CSP4 (Cold shock domain-containing protein 4), Arabidopsis thaliana

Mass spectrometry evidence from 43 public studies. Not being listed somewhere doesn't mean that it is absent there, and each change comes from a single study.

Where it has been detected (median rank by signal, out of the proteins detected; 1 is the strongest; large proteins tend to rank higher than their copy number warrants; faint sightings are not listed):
- mature pollen — no. 210 of 3700 (1 study)
- seed — no. 270 of 1400 (3 studies, 180 to 1700)
- seedling — no. 1700 of 5000 (11 studies, middle half 1500 to 2400)
- root — no. 1800 of 4800 (7 studies, 250 to 4700)
- embryo — no. 1200 of 1900 (1 study)
- cultured cells — no. 1800 of 3500 (3 studies, 770 to 1900)
- whole plant — no. 2300 of 4800 (4 studies, 1100 to 2800)
- shoot — no. 2600 of 5200 (4 studies, 980 to 3300)
- leaf epidermis (Arabidopsis thaliana with Fusarium graminearum) — no. 2200 of 3600 (1 study)
- cell suspension culture — no. 2600 of 4800 (1 study)
- leaf — no. 2200 of 3200 (3 studies, 520 to 2300)

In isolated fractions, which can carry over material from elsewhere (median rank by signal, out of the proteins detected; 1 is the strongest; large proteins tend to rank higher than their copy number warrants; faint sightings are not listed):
- seed, monosomes — no. 470 of 6300 (1 study)
- hypocotyl, membranes — no. 190 of 910 (1 study)
- seedling, heat-stable proteome — no. 180 of 650 (1 study)
- hypocotyl, cytosol — no. 770 of 2900 (1 study)

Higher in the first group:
- phosphate vs phosphite — Arabidopsis thaliana suspension cell cultures — 1.8-fold (n=4)
- imbibed (48 h) vs freshly harvested seeds, polysomal fraction — seeds of Arabidopsis thaliana accession Col-0 — 8-fold (n=3)
- 150 mM NaCl for 2 days vs untreated, in Col-0 — seedlings of Arabidopsis thaliana Col-0 — 2.3-fold (n=3)
- lincomycin vs untreated, in Col-0 — 6-day-old Arabidopsis thaliana Col-0 seedlings — 2.7-fold (n=3)

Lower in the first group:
- phosphite vs phosphate-starved — Arabidopsis thaliana suspension cell cultures — 2.4-fold (n=4)
- gun1-101 clpc1 double mutant (20 days) vs wild type (11 days) — seedlings of Arabidopsis thaliana Col-0 — 1.6-fold (n=3)

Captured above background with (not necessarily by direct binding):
- UV crosslinked vs non-crosslinked oligo(dT) capture — oligo(dT) RNA interactome capture pull-downs from leaves of mature Arabidopsis thaliana Col-0 plants — quantified only in UV crosslinked (n=4)
- GFP-FREE1 pull-down vs GFP alone — anti-GFP pull-downs from Arabidopsis thaliana seedlings — quantified only in GFP-FREE1 (n=3)
- GFP-AGO1 pull-down vs Col-0 (no GFP) control pull-down, both after 1 h at 37°C — anti-GFP pull-downs from Arabidopsis thaliana seedlings — quantified only in GFP-AGO1 bait (n=4)